== Gallus gallus ACTN2, Alpha-actinin-2 ==

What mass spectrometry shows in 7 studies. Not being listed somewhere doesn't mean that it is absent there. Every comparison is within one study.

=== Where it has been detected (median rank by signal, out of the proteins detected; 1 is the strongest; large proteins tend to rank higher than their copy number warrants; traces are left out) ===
- breast muscle: no. 9 of 840 (2 studies)
- skeletal muscle: no. 52 of 1000 (1 study)
- brain: no. 400 of 6300 (1 study)
- chondrogenic micromass culture: no. 1100 of 5900 (1 study)
- DT40 cells: no. 1600 of 4100 (1 study)

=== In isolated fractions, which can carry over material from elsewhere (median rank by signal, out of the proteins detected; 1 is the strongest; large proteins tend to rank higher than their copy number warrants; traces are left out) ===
- pectoralis major muscle, sarcoplasmic reticulum: no. 60 of 1700 (1 study)

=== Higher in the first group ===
- day 15 vs day 1 of chondrogenic culture [chondrogenic micromass cultures from chicken embryonic limb bud chondroprogenitor cells]: 2.8× (n=3)
- day 6 vs day 1 of chondrogenic culture [chondrogenic micromass cultures from chicken embryonic limb bud chondroprogenitor cells]: 1.7× (n=3)